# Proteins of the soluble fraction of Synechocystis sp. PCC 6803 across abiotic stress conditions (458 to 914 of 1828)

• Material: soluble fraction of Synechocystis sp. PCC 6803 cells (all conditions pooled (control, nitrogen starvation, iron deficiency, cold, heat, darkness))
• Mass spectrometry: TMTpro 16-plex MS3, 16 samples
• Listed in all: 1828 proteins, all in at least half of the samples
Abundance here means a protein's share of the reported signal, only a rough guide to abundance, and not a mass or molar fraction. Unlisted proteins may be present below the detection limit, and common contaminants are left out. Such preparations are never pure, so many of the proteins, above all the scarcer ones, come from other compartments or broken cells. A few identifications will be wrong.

| rank | gene or accession | name | abundance (ppm) |
| --- | --- | --- | --- |
| 458 | minD | Septum site-determining protein MinD | 340 |
| 459 | sll1223 | diaphorase subunit of the bidirectional hydrogenase | 340 |
| 460 | slr1763 | probable methyltransferase | 340 |
| 461 | bipA | Large ribosomal subunit assembly factor BipA | 340 |
| 462 | slr0380 | Slr0380 protein | 340 |
| 463 | sll1825 | Aklaviketone reductase | 340 |
| 464 | sll1625 | succinate dehydrogenase iron- sulphur protein subunit | 330 |
| 465 | slr1923 | Slr1923 protein | 330 |
| 466 | apcC | Phycobilisome 7.8 kDa linker polypeptide, allophycocyanin-associated, core | 330 |
| 467 | gcvT | Aminomethyltransferase | 330 |
| 468 | sll1370 | mannose-1-phosphate guanylyltransferase | 330 |
| 469 | slr0552 | Slr0552 protein | 330 |
| 470 | ilvH | Acetolactate synthase small subunit | 330 |
| 471 | anmK | Anhydro-N-acetylmuramic acid kinase | 320 |
| 472 | crtQ | Zeta-carotene desaturase | 320 |
| 473 | proC | Pyrroline-5-carboxylate reductase | 320 |
| 474 | sll1315 | unknown protein | 320 |
| 475 | slr0806 | Slr0806 protein | 320 |
| 476 | sll0209 | Long-chain acyl-[acyl-carrier-protein] reductase | 320 |
| 477 | leuD | 3-isopropylmalate dehydratase small subunit | 320 |
| 478 | sll1873 | unknown protein | 320 |
| 479 | hemB | Delta-aminolevulinic acid dehydratase | 320 |
| 480 | slr0333 | unknown protein | 320 |
| 481 | ispE | 4-diphosphocytidyl-2-C-methyl-D-erythritol kinase | 310 |
| 482 | comB | Probable 2-phosphosulfolactate phosphatase | 310 |
| 483 | slr0924 | periplasmic protein, function unknown | 310 |
| 484 | psbB | Photosystem II CP47 reaction center protein | 310 |
| 485 | sll0446 | unknown protein | 310 |
| 486 | sll0816 | Uncharacterized oxidoreductase sll0816 | 310 |
| 487 | slr0435 | biotin carboxyl carrier protein of acetyl-CoA carboxylase | 310 |
| 488 | slr1263 | Slr1263 protein | 310 |
| 489 | thrC | Threonine synthase | 310 |
| 490 | dfa4 | Putative diflavin flavoprotein A 4 | 310 |
| 491 | slr0821 | Putative sulfur carrier protein slr0821 | 310 |
| 492 | nadB | L-aspartate oxidase | 310 |
| 493 | slr2143 | L-cysteine/cystine lyase | 310 |
| 494 | gpsA | Glycerol-3-phosphate dehydrogenase [NAD(P)+] | 300 |
| 495 | pdxJ | Pyridoxine 5'-phosphate synthase | 300 |
| 496 | ligA | DNA ligase | 300 |
| 497 | sll1053 | Sll1053 protein | 300 |
| 498 | purQ | Phosphoribosylformylglycinamidine synthase subunit PurQ | 300 |
| 499 | slr0442 | unknown protein | 300 |
| 500 | gpx2 | Hydroperoxy fatty acid reductase Gpx2 | 300 |
| 501 | slr0161 | twitching motility protein PilT | 300 |
| 502 | sll1837 | periplasmic protein, function unknown | 300 |
| 503 | slr2025 | Slr2025 protein | 300 |
| 504 | slr2004 | periplasmic protein, function unknown | 300 |
| 505 | nadK1 | NAD kinase 1 | 290 |
| 506 | fabG | 3-oxoacyl-[acyl-carrier-protein] reductase | 290 |
| 507 | recA | Protein RecA | 290 |
| 508 | slr0338 | probable oxidoreductase | 290 |
| 509 | fabZ | 3-hydroxyacyl-[acyl-carrier-protein] dehydratase FabZ | 290 |
| 510 | rplS | Large ribosomal subunit protein bL19 | 290 |
| 511 | slr1670 | unknown protein | 290 |
| 512 | sll1537 | similar to mutator MutT protein | 290 |
| 513 | phaA | Acetyl-CoA acetyltransferase | 290 |
| 514 | sll1127 | 1,4-dihydroxy-2-naphthoate synthase | 290 |
| 515 | speA1 | Biosynthetic arginine decarboxylase 1 | 290 |
| 516 | pyrB | Aspartate carbamoyltransferase catalytic subunit | 290 |
| 517 | psaE | Photosystem I reaction center subunit IV | 290 |
| 518 | sll0756 | unknown protein | 290 |
| 519 | smpB | SsrA-binding protein | 290 |
| 520 | sll1188 | Sll1188 protein | 290 |
| 521 | mdh | Malate dehydrogenase | 280 |
| 522 | slr0609 | 47 kD protein | 280 |
| 523 | ssl1377 | hypothetical protein | 280 |
| 524 | sll1064 | Sll1064 protein | 280 |
| 525 | gltA | Citrate synthase | 280 |
| 526 | sll0585 | Sll0585 protein | 280 |
| 527 | slr1274 | probable fimbrial assembly protein PilM, required for motility | 280 |
| 528 | slr0451 | putative helicase | 280 |
| 529 | pds | Phytoene dehydrogenase | 280 |
| 530 | lpxD | UDP-3-O-acylglucosamine N-acyltransferase | 280 |
| 531 | slr1557 | Slr1557 protein | 280 |
| 532 | slr1534 | Putative carboxypeptidase slr1534 | 270 |
| 533 | slr0841 | periplasmic protein, function unknown | 270 |
| 534 | slr0955 | Uncharacterized tRNA/rRNA methyltransferase slr0955 | 270 |
| 535 | slr1648 | Slr1648 protein | 270 |
| 536 | slr1541 | Slr1541 protein | 270 |
| 537 | sll1783 | Uncharacterized protein sll1783 | 270 |
| 538 | sll0245 | probable GTP binding protein | 270 |
| 539 | slr0242 | bacterioferritin comigratory protein homolog | 270 |
| 540 | slr1338 | Slr1338 protein | 270 |
| 541 | dapA | 4-hydroxy-tetrahydrodipicolinate synthase | 270 |
| 542 | slr0947 | response regulator for energy transfer from phycobilisomes to photosystems | 260 |
| 543 | sll0023 | Sll0023 protein | 260 |
| 544 | slr0863 | Metalloprotease slr0863 | 260 |
| 545 | rpiA | Ribose-5-phosphate isomerase A | 260 |
| 546 | sll7085 | unknown protein | 260 |
| 547 | slr1926 | Slr1926 protein | 260 |
| 548 | ftsH4 | ATP-dependent zinc metalloprotease FtsH 4 | 260 |
| 549 | slr1208 | probable oxidoreductase | 260 |
| 550 | msrA1 | Peptide methionine sulfoxide reductase MsrA 1 | 260 |
| 551 | sll1680 | peptide-methionine (R)-S-oxide reductase | 260 |
| 552 | slr0480 | hypothetical protein YCF46 | 260 |
| 553 | rplU | Large ribosomal subunit protein bL21 | 260 |
| 554 | slr0378 | similar to 7-beta-(4-carbaxybutanamido)cephalosporanic acid acylase | 250 |
| 555 | slr1150 | unknown protein | 250 |
| 556 | apcF | Allophycocyanin subunit beta-18 | 250 |
| 557 | slr0891 | N-acetylmuramoyl-L-alanine amidase | 250 |
| 558 | murE | UDP-N-acetylmuramoyl-L-alanyl-D-glutamate--2,6-diaminopimelate ligase | 250 |
| 559 | sepF | Cell division protein SepF | 250 |
| 560 | lysS | Lysine--tRNA ligase | 250 |
| 561 | cysS | Cysteine--tRNA ligase | 250 |
| 562 | slr1841 | probable porin | 250 |
| 563 | sll0163 | Uncharacterized WD repeat-containing protein sll0163 | 250 |
| 564 | slr0569 | unknown protein | 250 |
| 565 | sll0272 | Sll0272 protein | 250 |
| 566 | hisC | Histidinol-phosphate aminotransferase | 250 |
| 567 | slr1444 | Slr1444 protein | 250 |
| 568 | glmU | Bifunctional protein GlmU | 250 |
| 569 | slr0191 | amidase enhancer, periplasmic protein | 250 |
| 570 | sll1491 | Uncharacterized WD repeat-containing protein sll1491 | 250 |
| 571 | slr1234 | Uncharacterized HIT-like protein slr1234 | 250 |
| 572 | sll0630 | unknown protein | 240 |
| 573 | aroE | Shikimate dehydrogenase (NADP(+)) | 240 |
| 574 | metG | Methionine--tRNA ligase | 240 |
| 575 | sll1694 | pilin polypeptide PilA1 | 240 |
| 576 | sll0244 | UDP-glucose 4-epimerase | 240 |
| 577 | sll0470 | Sll0470 protein | 240 |
| 578 | slr0075 | Probable ATP-dependent transporter slr0075 | 240 |
| 579 | gdmH | Guanidine hydrolase | 240 |
| 580 | ssr1480 | putative RNA-binding protein | 240 |
| 581 | sll1546 | exopolyphosphatase | 240 |
| 582 | slr1908 | probable porin | 240 |
| 583 | sll0645 | unknown protein | 240 |
| 584 | lpxA | Acyl-[acyl-carrier-protein]--UDP-N-acetylglucosamine O-acyltransferase | 230 |
| 585 | slr6102 | type I restriction-modification system, R subunit | 230 |
| 586 | slr7060 | Slr7060 protein | 230 |
| 587 | cpcS1 | Chromophore lyase CpcS/CpeS 1 | 230 |
| 588 | upp | Uracil phosphoribosyltransferase | 230 |
| 589 | slr1240 | unknown protein | 230 |
| 590 | slr1067 | UDP-glucose 4-epimerase | 230 |
| 591 | sll0887 | putative modulator of DNA gyrase | 230 |
| 592 | slr1958 | unknown protein | 230 |
| 593 | sll0828 | Putative amidase | 230 |
| 594 | sll0064 | periplasmic protein, putative polar amino acid transport system substrate-binding protein | 230 |
| 595 | pyrC' | Probable dihydroorotase-like protein | 230 |
| 596 | slr0645 | Slr0645 protein | 220 |
| 597 | sll6017 | Sll6017 protein | 220 |
| 598 | sll0410 | Putative esterase sll0410 | 220 |
| 599 | slr0502 | cobalamin synthesis protein cobW homolog | 220 |
| 600 | sll0172 | periplasmic protein, function unknown | 220 |
| 601 | cmpC | Bicarbonate transport ATP-binding protein CmpC | 220 |
| 602 | slr1161 | Slr1161 protein | 220 |
| 603 | sll0335 | Uncharacterized protein sll0335 | 220 |
| 604 | dtd3 | D-aminoacyl-tRNA deacylase | 220 |
| 605 | ackA | Acetate kinase | 220 |
| 606 | sll1891 | unknown protein | 220 |
| 607 | slr0468 | unknown protein | 220 |
| 608 | moeA | Molybdopterin molybdenumtransferase | 220 |
| 609 | slr1877 | 2-hydroxyhepta-2,4-diene-1,7-dioate isomerase | 210 |
| 610 | gpx1 | Hydroperoxy fatty acid reductase gpx1 | 210 |
| 611 | aroB | 3-dehydroquinate synthase | 210 |
| 612 | slr1128 | Uncharacterized protein slr1128 | 210 |
| 613 | slr0484 | two-component sensor histidine kinase | 210 |
| 614 | slr1740 | oligopeptide binding protein of ABC transporter | 210 |
| 615 | slr0260 | cob(I)alamin adenosyltransferase | 210 |
| 616 | malQ | 4-alpha-glucanotransferase | 210 |
| 617 | sll1273 | unknown protein | 210 |
| 618 | slr1363 | Slr1363 protein | 210 |
| 619 | ssl2245 | unknown protein | 210 |
| 620 | slr0809 | dTDP-glucose 4,6-dehydratase | 210 |
| 621 | slr1277 | pilus assembly protein homologous to general secretion pathway protein D | 210 |
| 622 | ssr1528 | Ssr1528 protein | 210 |
| 623 | clpB1 | Chaperone protein ClpB 1 | 210 |
| 624 | sll0207 | glucose-1-phosphate thymidylyltransferase | 210 |
| 625 | nadE | Glutamine-dependent NAD(+) synthetase | 200 |
| 626 | slr0477 | phosphoribosylglycinamide formyltransferase | 200 |
| 627 | sll0497 | Sll0497 protein | 200 |
| 628 | rbcR | Probable RuBisCO transcriptional regulator | 200 |
| 629 | slr1909 | two-component response regulator NarL subfamily | 200 |
| 630 | slr1438 | Slr1438 protein | 200 |
| 631 | slr0369 | RND multidrug efflux transporter | 200 |
| 632 | slr0869 | Slr0869 protein | 200 |
| 633 | slr0989 | Probable transcriptional regulatory protein slr0989 | 200 |
| 634 | speB1 | N(1)-aminopropylagmatine ureohydrolase | 200 |
| 635 | rne | Ribonuclease E | 200 |
| 636 | sll1634 | Sll1634 protein | 200 |
| 637 | slr0583 | similar to GDP-fucose synthetase | 200 |
| 638 | slr1139 | Thioredoxin-like protein slr1139 | 200 |
| 639 | slr1784 | biliverdin reductase | 200 |
| 640 | slr1205 | similar to chlorobenzene dioxygenase, ferredoxin component | 200 |
| 641 | sll0051 | Sll0051 protein | 200 |
| 642 | ccmK4 | Carboxysome shell protein CcmK4 | 190 |
| 643 | slr1512 | sodium-dependent bicarbonate transporter | 190 |
| 644 | slr0073 | two-component sensor histidine kinase | 190 |
| 645 | slr0699 | unknown protein | 190 |
| 646 | sll6093 | chromosome partitioning protein, ParA family | 190 |
| 647 | mtnA | Methylthioribose-1-phosphate isomerase | 190 |
| 648 | sll0895 | CysQ protein homolog | 190 |
| 649 | slr6039 | Slr6039 protein | 190 |
| 650 | cpcL | Photosystem I-associated linker protein CpcL | 190 |
| 651 | hisI | Histidine biosynthesis bifunctional protein HisIE | 190 |
| 652 | ssr2998 | hypothetical protein | 190 |
| 653 | der | GTPase Der | 190 |
| 654 | sll1233 | Sll1233 protein | 190 |
| 655 | sll1885 | unknown protein | 190 |
| 656 | rsgA | Small ribosomal subunit biogenesis GTPase RsgA | 190 |
| 657 | sll0781 | Sll0781 protein | 190 |
| 658 | sll0854 | Sll0854 protein | 190 |
| 659 | sll1305 | probable hydrolase | 190 |
| 660 | glyQ | Glycine--tRNA ligase alpha subunit | 190 |
| 661 | futA1 | Iron uptake protein A1 | 180 |
| 662 | fabH | Beta-ketoacyl-[acyl-carrier-protein] synthase III | 180 |
| 663 | sll0314 | periplasmic protein, function unknown | 180 |
| 664 | sll1913 | Sll1913 protein | 180 |
| 665 | slr0942 | Aldo/keto reductase slr0942 | 180 |
| 666 | slr1732 | Slr1732 protein | 180 |
| 667 | pcyA | Phycocyanobilin:ferredoxin oxidoreductase | 180 |
| 668 | psaD | Photosystem I reaction center subunit II | 180 |
| 669 | slr0298 | FraH protein homolog | 180 |
| 670 | slr1818 | Slr1818 protein | 180 |
| 671 | hemA | Glutamyl-tRNA reductase | 180 |
| 672 | rsmH | Ribosomal RNA small subunit methyltransferase H | 180 |
| 673 | pfkA2 | ATP-dependent 6-phosphofructokinase 2 | 180 |
| 674 | folB | Probable dihydroneopterin aldolase | 180 |
| 675 | sll1308 | probable oxidoreductase | 180 |
| 676 | sll1895 | Uncharacterized protein sll1895 | 180 |
| 677 | slr0909 | unknown protein | 180 |
| 678 | lepA | Elongation factor 4 | 170 |
| 679 | sll0086 | Putative arsenical pump-driving ATPase | 170 |
| 680 | slr2124 | 3-oxoacyl-[acyl-carrier protein] reductase | 170 |
| 681 | ydiU | Protein nucleotidyltransferase YdiU | 170 |
| 682 | sll0493 | Sll0493 protein | 170 |
| 683 | sll1021 | Flotillin family inner membrane protein sll1021 | 170 |
| 684 | hisH | Imidazole glycerol phosphate synthase subunit HisH | 170 |
| 685 | slr0148 | Ferredoxin | 170 |
| 686 | sll1709 | 3-ketoacyl-acyl carrier protein reductase | 170 |
| 687 | slr0719 | unknown protein | 170 |
| 688 | slr1044 | methyl-accepting chemotaxis protein, required for the biogenesis of thick pilli | 170 |
| 689 | sll1854 | exodeoxyribonuclease III | 170 |
| 690 | sll5075 | Sll5075 protein | 170 |
| 691 | slr2070 | Slr2070 protein | 170 |
| 692 | surE | 5'-nucleotidase SurE | 170 |
| 693 | stpA | Glucosylglycerol-phosphate phosphatase | 170 |
| 694 | leuB | 3-isopropylmalate dehydrogenase | 160 |
| 695 | slr0361 | Uncharacterized RNA pseudouridine synthase slr0361 | 160 |
| 696 | dnaJ1 | Chaperone protein DnaJ 1 | 160 |
| 697 | slr1900 | Slr1900 protein | 160 |
| 698 | slr5023 | Slr5023 protein | 160 |
| 699 | rnj | Ribonuclease J | 160 |
| 700 | sll2002 | Sll2002 protein | 160 |
| 701 | slr1435 | PmbA protein homolog | 160 |
| 702 | sll5034 | Sll5034 protein | 160 |
| 703 | fabD | Malonyl CoA-acyl carrier protein transacylase | 160 |
| 704 | sll1581 | hypothetical protein | 160 |
| 705 | ispF | 2-C-methyl-D-erythritol 2,4-cyclodiphosphate synthase | 160 |
| 706 | slr0322 | two-component hybrid sensor and regulator | 160 |
| 707 | mnmG | tRNA uridine 5-carboxymethylaminomethyl modification enzyme MnmG | 160 |
| 708 | sll0167 | unknown protein | 160 |
| 709 | sll1961 | Sll1961 protein | 160 |
| 710 | slr0063 | pilus biogenesis protein homologous to general secretion pathway protein E | 160 |
| 711 | deoC | Deoxyribose-phosphate aldolase | 160 |
| 712 | slr0619 | Slr0619 protein | 160 |
| 713 | sll1888 | two-component sensor histidine kinase | 160 |
| 714 | slr0918 | Methionine aminopeptidase A | 160 |
| 715 | slr1744 | N-acetylmuramoyl-L-alanine amidase, periplasmic protein | 160 |
| 716 | slr1800 | Slr1800 protein | 160 |
| 717 | sfsA | Sugar fermentation stimulation protein homolog | 160 |
| 718 | slr1448 | fructokinase | 150 |
| 719 | ntcA | Global nitrogen regulator | 150 |
| 720 | slr6097 | type I site-specific deoxyribonuclease | 150 |
| 721 | ssl2296 | Putative pterin-4-alpha-carbinolamine dehydratase | 150 |
| 722 | slr0315 | probable oxidoreductase | 150 |
| 723 | slr0580 | aluminum resistance protein homolog | 150 |
| 724 | slr0635 | Slr0635 protein | 150 |
| 725 | chlM | Magnesium-protoporphyrin O-methyltransferase | 150 |
| 726 | sll0837 | periplasmic protein, function unknown | 150 |
| 727 | thiO/thiG | Bifunctional protein ThiO/ThiG | 150 |
| 728 | slr7012 | Slr7012 protein | 150 |
| 729 | mutM | Formamidopyrimidine-DNA glycosylase | 150 |
| 730 | gcvH | Glycine cleavage system H protein | 150 |
| 731 | sll1563 | unknown protein | 150 |
| 732 | sll1304 | Probable ketose 3-epimerase | 150 |
| 733 | fur | Ferric uptake regulation protein | 150 |
| 734 | sll1181 | similar to hemolysin secretion protein | 150 |
| 735 | tgt | Queuine tRNA-ribosyltransferase | 150 |
| 736 | sll1526 | Uncharacterized protein sll1526 | 150 |
| 737 | slr1951 | Slr1951 protein | 150 |
| 738 | sll0036 | Uncharacterized protein sll0036 | 150 |
| 739 | sll0053 | biotin carboxylase | 150 |
| 740 | slr1501 | probable acetyltransferase | 150 |
| 741 | hisZ | ATP phosphoribosyltransferase regulatory subunit | 150 |
| 742 | hisG | ATP phosphoribosyltransferase | 150 |
| 743 | murQ | N-acetylmuramic acid 6-phosphate etherase | 140 |
| 744 | sll0915 | periplasmic protease | 140 |
| 745 | slr1753 | Slr1753 protein | 140 |
| 746 | slr0606 | Slr0606 protein | 140 |
| 747 | lpxC | UDP-3-O-acyl-N-acetylglucosamine deacetylase | 140 |
| 748 | slr1100 | Slr1100 protein | 140 |
| 749 | slr1609 | long-chain-fatty-acid CoA ligase | 140 |
| 750 | sll0006 | putative aminotransferase | 140 |
| 751 | atpH | ATP synthase subunit delta | 140 |
| 752 | sll1773 | Putative quercetin 2,3-dioxygenase sll1773 | 140 |
| 753 | ndbB | Demethylphylloquinone reductase NdbB | 140 |
| 754 | sll1884 | Sll1884 protein | 140 |
| 755 | sll1640 | Sll1640 protein | 140 |
| 756 | slr6095 | type I restriction-modification system, M subunit (fragment) | 140 |
| 757 | polA | DNA polymerase I | 140 |
| 758 | slr1975 | N-acylglucosamine 2-epimerase | 140 |
| 759 | slr0984 | CDP-glucose 4,6-dehydratase | 140 |
| 760 | sll0175 | Putative ORF1 | 140 |
| 761 | slr0708 | periplasmic protein, function unknown | 140 |
| 762 | slr0031 | Slr0031 protein | 140 |
| 763 | slr7011 | unknown protein | 140 |
| 764 | sll1294 | methyl-accepting chemotaxis protein | 140 |
| 765 | slr0172 | hypothetical protein | 140 |
| 766 | sll1258 | dCTP deaminase | 140 |
| 767 | psbC | Photosystem II CP43 reaction center protein | 130 |
| 768 | slr1668 | periplasmic protein, function unknown (target gene of sycrp1) | 130 |
| 769 | sll0381 | Sll0381 protein | 130 |
| 770 | slr1143 | Slr1143 protein | 130 |
| 771 | sll1654 | Universal stress protein Sll1654 | 130 |
| 772 | gloA | Probable lactoylglutathione lyase | 130 |
| 773 | purC | Phosphoribosylaminoimidazole-succinocarboxamide synthase | 130 |
| 774 | fda | Fructose-bisphosphate aldolase class 1 | 130 |
| 775 | slr2032 | hypothetical protein YCF23 | 130 |
| 776 | dfa2 | Putative diflavin flavoprotein A 2 | 130 |
| 777 | slr1970 | Slr1970 protein | 130 |
| 778 | petC2 | Cytochrome b6-f complex iron-sulfur subunit 2 | 130 |
| 779 | ssr0335 | unknown protein | 130 |
| 780 | sll5079 | probable short chain dehydrogenase | 130 |
| 781 | slr0323 | putative alpha-mannosidase | 130 |
| 782 | slr0110 | Slr0110 protein | 130 |
| 783 | hisS | Histidine--tRNA ligase | 130 |
| 784 | tyrS | Tyrosine--tRNA ligase | 130 |
| 785 | slr1064 | probable glycosyltransferase | 130 |
| 786 | sll0274 | Sll0274 protein | 130 |
| 787 | slr1122 | Slr1122 protein | 130 |
| 788 | slr1127 | unknown protein | 130 |
| 789 | hisA | 1-(5-phosphoribosyl)-5-[(5-phosphoribosylamino)methylideneamino] imidazole-4-carboxamide isomerase | 130 |
| 790 | sll5066 | probable plasmid partitioning protein, ParA family | 130 |
| 791 | slr0592 | Slr0592 protein | 130 |
| 792 | sll1121 | DNA 3'-5' helicase | 120 |
| 793 | pdxH | Pyridoxine/pyridoxamine 5'-phosphate oxidase | 120 |
| 794 | slr0985 | dTDP-4-dehydrorhamnose 3,5-epimerase | 120 |
| 795 | sll7087 | unknown protein | 120 |
| 796 | uvrB | UvrABC system protein B | 120 |
| 797 | sll0400 | Uncharacterized protein sll0400 | 120 |
| 798 | slr0427 | CinA-like protein | 120 |
| 799 | slr0079 | probable general secretion pathway protein E | 120 |
| 800 | slr2047 | PhoH-like protein | 120 |
| 801 | coaBC | Coenzyme A biosynthesis bifunctional protein CoaBC | 120 |
| 802 | sll1483 | Protein sll1483 | 120 |
| 803 | rpsO | Small ribosomal subunit protein uS15 | 120 |
| 804 | slr0731 | Slr0731 protein | 120 |
| 805 | slr0848 | Slr0848 protein | 120 |
| 806 | cysC | Probable adenylyl-sulfate kinase | 120 |
| 807 | slr0983 | glucose-1-phosphate cytidylyltransferase | 120 |
| 808 | lpxB | Lipid-A-disaccharide synthase | 120 |
| 809 | ccaA | Carbonic anhydrase | 120 |
| 810 | sll0553 | Sll0553 protein | 120 |
| 811 | slr2018 | unknown protein | 120 |
| 812 | slr0650 | Slr0650 protein | 120 |
| 813 | parC | DNA topoisomerase 4 subunit A | 120 |
| 814 | suhB | Inositol-1-monophosphatase | 120 |
| 815 | sll1533 | twitching mobility protein | 120 |
| 816 | sll1224 | hydrogenase subunit of the bidirectional hydrogenase | 120 |
| 817 | trpA | Tryptophan synthase alpha chain | 120 |
| 818 | pyrC | Dihydroorotase | 110 |
| 819 | slr2084 | Slr2084 protein | 110 |
| 820 | slr0990 | Slr0990 protein | 110 |
| 821 | rnhA | Ribonuclease HI | 110 |
| 822 | sll0230 | UPF0045 protein sll0230 | 110 |
| 823 | csd | Probable cysteine desulfurase | 110 |
| 824 | sll6036 | chromosome partitioning protein, ParA family | 110 |
| 825 | slr0431 | Slr0431 protein | 110 |
| 826 | psaB | Photosystem I P700 chlorophyll a apoprotein A2 | 110 |
| 827 | sll0404 | glycolate oxidase subunit GlcD | 110 |
| 828 | slr0483 | Slr0483 protein | 110 |
| 829 | accA | Acetyl-coenzyme A carboxylase carboxyl transferase subunit alpha | 110 |
| 830 | sml0011 | hypothetical protein | 110 |
| 831 | rimO | Ribosomal protein uS12 methylthiotransferase RimO | 110 |
| 832 | trmB | tRNA (guanine-N(7)-)-methyltransferase | 110 |
| 833 | sll0445 | unknown protein | 110 |
| 834 | slr1573 | Purine nucleoside phosphorylase slr1573 | 110 |
| 835 | sll1663 | phycocyanin alpha phycocyanobilin lyase related protein | 110 |
| 836 | def | Peptide deformylase | 110 |
| 837 | queA | S-adenosylmethionine:tRNA ribosyltransferase-isomerase | 110 |
| 838 | cry | Cryptochrome DASH | 110 |
| 839 | ftrC | Ferredoxin-thioredoxin reductase, catalytic chain | 110 |
| 840 | sll0606 | Sll0606 protein | 100 |
| 841 | sll1009 | unknown protein | 100 |
| 842 | sll0659 | Sll0659 protein | 100 |
| 843 | slr0088 | beta-carotene ketolase | 100 |
| 844 | sll1687 | unknown protein | 100 |
| 845 | murA | UDP-N-acetylglucosamine 1-carboxyvinyltransferase | 100 |
| 846 | psbA2/psbA1 | Photosystem II protein D1 2 | 100 |
| 847 | slr0201 | heterodisulfide reductase subunit B | 100 |
| 848 | panC/cmk | Bifunctional pantoate ligase/cytidylate kinase | 100 |
| 849 | mnmE | tRNA modification GTPase MnmE | 100 |
| 850 | sll0048 | unknown protein | 100 |
| 851 | trmFO | Methylenetetrahydrofolate--tRNA-(uracil-5-)-methyltransferase TrmFO | 100 |
| 852 | slr2101 | Slr2101 protein | 100 |
| 853 | slr7061 | unknown protein | 100 |
| 854 | slr1395 | Slr1395 protein | 100 |
| 855 | sll0572 | Sll0572 protein | 100 |
| 856 | sll1545 | glutathione S-transferase | 100 |
| 857 | sll0923 | unknown protein | 99 |
| 858 | sll1135 | unknown protein | 99 |
| 859 | pfkA1 | ATP-dependent 6-phosphofructokinase 1 | 99 |
| 860 | cugP | UTP--glucose-1-phosphate uridylyltransferase | 99 |
| 861 | sll0041 | Putative methyl-accepting chemotaxis protein sll0041 | 99 |
| 862 | infA | Translation initiation factor IF-1 | 98 |
| 863 | sll1734 | protein involved in low CO2-inducible, high affinity CO2 uptake | 98 |
| 864 | slr0086 | similar to DnaK protein | 98 |
| 865 | ssl2781 | Ssl2781 protein | 97 |
| 866 | slr2024 | two-component response regulator CheY subfamily | 97 |
| 867 | slr0111 | unknown protein | 97 |
| 868 | slr1437 | unknown protein | 96 |
| 869 | slr0836 | dTDP-glucose 4,6-dehydratase | 96 |
| 870 | sll1462 | putative hydrogenase expression/formation protein HypE | 96 |
| 871 | rnz | Ribonuclease Z | 96 |
| 872 | slr0930 | Slr0930 protein | 96 |
| 873 | btpA | Photosystem I biogenesis protein BtpA | 96 |
| 874 | sll1541 | Apocarotenoid-15,15'-oxygenase | 95 |
| 875 | slr1331 | periplasmic processing protease | 95 |
| 876 | slr0962 | unknown protein | 95 |
| 877 | minC | Probable septum site-determining protein MinC | 95 |
| 878 | sll0007 | Sll0007 protein | 95 |
| 879 | atpC | ATP synthase epsilon chain | 95 |
| 880 | sll1582 | unknown protein | 95 |
| 881 | hisF | Imidazole glycerol phosphate synthase subunit HisF | 94 |
| 882 | slr0402 | dITP/XTP pyrophosphatase | 94 |
| 883 | sll1466 | probable glycosyltransferase | 94 |
| 884 | slr2046 | unknown protein | 94 |
| 885 | sigC | Probable RNA polymerase sigma-C factor | 94 |
| 886 | slr1556 | 2-hydroxyacid dehydrogenase homolog | 94 |
| 887 | sll0842 | neopullulanase | 93 |
| 888 | slr1273 | Slr1273 protein | 93 |
| 889 | slr1537 | unknown protein | 93 |
| 890 | sll1900 | acetyltransferase | 93 |
| 891 | slr0387 | cysteine desulfurase NifS | 92 |
| 892 | ftsY | Signal recognition particle receptor FtsY | 92 |
| 893 | sll1329 | inositol monophosphate family protein | 92 |
| 894 | narB | Nitrate reductase | 91 |
| 895 | sll1532 | Sll1532 protein | 91 |
| 896 | prmA | Ribosomal protein L11 methyltransferase | 91 |
| 897 | ndhJ | NAD(P)H-quinone oxidoreductase subunit J | 91 |
| 898 | prfC | Peptide chain release factor 3 | 90 |
| 899 | ssr1600 | similar to anti-sigma f factor antagonist | 90 |
| 900 | purT | Formate-dependent phosphoribosylglycinamide formyltransferase | 90 |
| 901 | sll1253 | A-adding tRNA nucleotidyltransferase | 90 |
| 902 | slr1653 | N-acyl-L-amino acid amidohydrolase | 89 |
| 903 | slr1624 | Slr1624 protein | 89 |
| 904 | sll1118 | UPF0145 protein sll118 | 89 |
| 905 | slr1702 | Slr1702 protein | 89 |
| 906 | slr0518 | similar to alpha-L-arabinofuranosidase B | 88 |
| 907 | sll0596 | Sll0596 protein | 88 |
| 908 | pta | Phosphate acetyltransferase | 87 |
| 909 | slr1276 | Slr1276 protein | 87 |
| 910 | arsC | Glutaredoxin arsenate reductase | 86 |
| 911 | sll0224 | amino-acid ABC transporter binding protein | 86 |
| 912 | rlmN | Probable dual-specificity RNA methyltransferase RlmN | 86 |
| 913 | slr1047 | hypothetical protein | 86 |
| 914 | slr2017 | type 4 pilin-like protein, essential for motility | 85 |